DPP6 – A-type potassium channel modulatory protein DPP6 in Macaca mulatta [F7HGN6]

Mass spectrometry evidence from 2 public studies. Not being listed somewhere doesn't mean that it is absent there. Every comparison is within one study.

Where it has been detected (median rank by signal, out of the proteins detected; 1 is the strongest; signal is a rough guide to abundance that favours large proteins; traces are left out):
* supramarginal gyrus: no. 350 of 6200 (1 study)
* frontal pole: no. 360 of 6000 (1 study)
* superior temporal gyrus: no. 480 of 6000 (1 study)
* entorhinal cortex: no. 490 of 1300 (1 study)
* hippocampus: no. 1200 of 5800 (1 study)
* dorsolateral prefrontal cortex: no. 550 of 1100 (1 study)
* primary visual cortex: no. 700 of 1200 (1 study)
* hypothalamus: no. 2100 of 6100 (1 study)
* pituitary gland: no. 4200 of 7200 (1 study)